Macaca fascicularis Potassium voltage-gated channel subfamily A member 1 (KCNA1)

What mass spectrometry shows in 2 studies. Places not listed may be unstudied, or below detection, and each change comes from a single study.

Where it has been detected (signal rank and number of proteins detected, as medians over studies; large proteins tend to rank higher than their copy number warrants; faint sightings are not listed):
* spinal cord: no. 2700 of 5200 (1 study)
* cerebral cortex: no. 3100 of 5300 (1 study)

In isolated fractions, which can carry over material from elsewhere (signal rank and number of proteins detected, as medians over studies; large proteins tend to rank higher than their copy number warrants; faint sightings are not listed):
* cerebral cortex, synaptosomes: no. 2000 of 7900 (1 study)